# Vitis vinifera VIT_16s0022g01770 (phosphopyruvate hydratase)

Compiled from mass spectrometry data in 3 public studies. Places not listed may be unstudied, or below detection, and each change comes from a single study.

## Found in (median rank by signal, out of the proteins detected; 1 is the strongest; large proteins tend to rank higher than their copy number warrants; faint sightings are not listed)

berry skin (Vitis vinifera with Vitis berlandieri with Vitis riparia)  rank 7 of 1000 (1 study)
berry skin  rank 15 of 1000 (1 study)
leaf petiole (Vitis vinifera with Grapevine red blotch virus)  rank 120 of 4000 (1 study)
leaf petiole  rank 200 of 3900 (1 study)
berry mesocarp  rank 150 of 1400 (1 study)
berry skin (Vitis vinifera with Vitis labrusca)  rank 200 of 820 (1 study)
leaf (Vitis vinifera with Grapevine red blotch virus)  rank 620 of 3000 (1 study)
leaf  rank 660 of 2900 (1 study)
young leaf (Vitis vinifera with Grapevine red blotch virus)  rank 680 of 2400 (1 study)
young leaf  rank 740 of 2400 (1 study)

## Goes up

veraison vs pre-veraison [berry mesocarp of Niagara Rosada grapevine]: 5.2x (n=3)
post-veraison vs pre-veraison [berry mesocarp of Niagara Rosada grapevine]: 6x (n=3)